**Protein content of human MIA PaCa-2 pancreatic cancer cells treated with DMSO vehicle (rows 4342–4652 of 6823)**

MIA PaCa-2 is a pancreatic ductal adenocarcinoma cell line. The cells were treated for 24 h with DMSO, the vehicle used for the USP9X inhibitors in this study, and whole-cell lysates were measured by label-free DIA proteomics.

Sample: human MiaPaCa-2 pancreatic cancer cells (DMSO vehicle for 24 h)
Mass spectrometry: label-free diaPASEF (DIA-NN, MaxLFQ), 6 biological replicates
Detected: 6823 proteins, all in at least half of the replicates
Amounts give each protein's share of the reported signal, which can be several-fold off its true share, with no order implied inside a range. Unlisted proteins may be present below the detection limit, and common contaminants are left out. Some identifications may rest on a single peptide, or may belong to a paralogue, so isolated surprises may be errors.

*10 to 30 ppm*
ABCC4
ABHD16A
ACAD10
ACTN2
ADARB1
ANAPC10
ANKZF1
AP5Z1
ARAF
ARHGAP29
ARHGEF12
ARK2N
ARMH3
ARRB1
ATG9A
ATP2C1
BACC1
BAG5
BICD2
BID
BOD1L1
BRAT1
BRD3
BRMS1L
C11orf54
CANT1
CASP7
CBLL1
CC2D1B
CCDC97
CCNB1
CD81
CDK2
CDKAL1
CERS6
CFAP298
CFAP36
CHEK2
CHM
CHPF2
CHUK
CIR1
CLIC6/CLIC4
CNNM4/CNNM2
COG2
COMMD7
CPNE8
CPS1
CSGALNACT2
CTU2
CWC25
CXADR
CYBC1
DCTN5
DCTN6
DMAC1
DMAC2L
DNAJB12
DNAJC1
DNAJC30
DNTTIP1
DUSP11
DVL2
EHBP1L1/EHBP1
EIF1AD
ELMO2
ENDOD1
EP400
EPDR1
EPHX2
EXOC8
FAM184A
FAM83G
FAM91A1
FBXO30
FEM1B
FEZ2
FIBP
FKBP15
FN1
FNTB
FOXK2
FOXL3
FRK
FUT8
GALNT7
GATB
GCC1
GEMIN2
GMEB1
GNPDA2
GOLPH3L
GOSR1
GPALPP1
GPAT4
GPATCH1
GPATCH11
GPR89A/GPR89B
GPS2
GTF2A1
HABP4
HAUS6
HLCS
HOXB8
IFIT2
IKBKB
IKBKG
IL6ST
INTS12
INTS8
ISG20L2
ITM2C
ITPRIP
ITSN1
KAT7
KIF14
KIF3A
KNTC1
L1RE1
LCMT1
LENG8
LONP2
LSM14B
MAP3K4
MAX
MBD1
MCRIP1
MED12
MED16
MELTF
METTL3
MICU2
MITD1
MKRN2
MLPH
MON1B
MPG
MPHOSPH8
MRGBP
MSMO1
MSRA
MTFP1
MTMR6
NAA30
NDUFA3
NEK7
NEMP1
NEPRO
NGEF
NMRAL1
NOL12
NR2C2AP
NR2F1/NR2F2
NRBF2
NUDT1
NUDT4
NUP210
OARD1
OBSCN
OS9
PALM
PALM2AKAP2
PARS2
PCCB
PCF11
PDLIM1
PDPK1
PEX13
PGM2L1
PHKB
PHRF1
PI4KA
PIK3C2A
PLA2G15
PML
PNISR
PODN
POLA1
POLA2
POLG
POLR3C
PPIP5K2
PPP6R2
PRKAB1
PRORP
PTEN
PTK7
PTPRG
PTRH1
RABAC1
RAD1
RAI14
RBKS
RBM15B
RBM45
RECQL5
REPS1
RFK
RFX5
RING1/RNF2
RIPOR1
RNF126
RNF170
RNF25
RNF7
RPP25
RPS6KB1
RPUSD4
RREB1
RRM2
RSBN1L
RWDD4
RXRA/RXRB
SARDH
SDC1
SDC4
SEPTIN5
SETD1A
SETD7
SGF29
SGTB
SHOC2
SIPA1L3
SIRT1
SIRT5
SLC15A4
SLC30A5
SLC30A6
SLC35D1
SLC37A4
SLC39A6
SLC7A6
SLMAP
SMARCA4
SMARCC1
SMG8
SMIM8
SMURF2
SMYD3
SORBS3
SOX9
SPAG7
SPINT2
SPPL2A
SPRYD7
SPTY2D1
SRBD1
SRCAP
SRXN1
STAG1
STAT5A/STAT5B
SUDS3
SUN2
SYT1
TAF12
TAF2
TAF5
TAF7
TAF9B
TELO2
TFAP2A
TGFBR1
TLCD1
TMEM160
TMEM167B
TMEM231
TMUB1
TOM1
TP53BP2
TPRKB
TRAPPC13
TRIL
TRIM16
TRIM21
TRIO
TRIOBP
TRIP4
TSEN54
TSPAN14
TTC9C
TTF1
TTYH3
TUBGCP3
TXN2
TYW1
UBL4A
UCKL1
ULBP3
USP34
VAV2
VPS13C
VPS18
VPS28
VTI1B
WAC
WDR45
WWP2/ITCH/WWP1
XPR1
YIPF6
ZBTB8OS
ZC3H7B
ZC3H8
ZCCHC17
ZDHHC14
ZFC3H1
ZFP91
ZMAT2
ZMYM3
ZMYND8
ZNF428
ZNHIT2